# Trypanosoma cruzi Tc00.1047053508461.80 – Prostaglandin F2alpha synthase

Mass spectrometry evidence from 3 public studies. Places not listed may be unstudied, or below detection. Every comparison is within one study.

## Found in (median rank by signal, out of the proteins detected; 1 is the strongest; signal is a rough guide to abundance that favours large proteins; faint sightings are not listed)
- epimastigotes [#2 of 7500 (1 study)]
- trypomastigotes [#11 of 3400 (1 study)]
- amastigotes [#250 of 4700 (1 study)]
- cultured cells [#320 of 2600 (2 studies, 92 to 540)]
- cultured cells [#540 of 1900 (1 study)]

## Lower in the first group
- amastigote vs epimastigote stage [Trypanosoma cruzi CL Brener parasites]: 45-fold (n=8)
- metacyclic trypomastigotes vs epimastigotes [Trypanosoma cruzi Sylvio X10 metacyclic trypomastigotes purified from culture vs Trypanosoma cruzi Sylvio X10 epimastigotes from axenic culture]: 6.9-fold (n=4)
- amastigotes vs epimastigotes [Trypanosoma cruzi Sylvio X10 amastigotes purified from infected H9-C2 cardiomyocyte cultures vs Trypanosoma cruzi Sylvio X10 epimastigotes from axenic culture]: 9.1-fold (n=4)
- cell-derived trypomastigotes vs epimastigotes [Trypanosoma cruzi Sylvio X10 cell culture-derived trypomastigotes from infected H9-C2 cardiomyocyte cultures vs Trypanosoma cruzi Sylvio X10 epimastigotes from axenic culture]: 8.2-fold (n=4)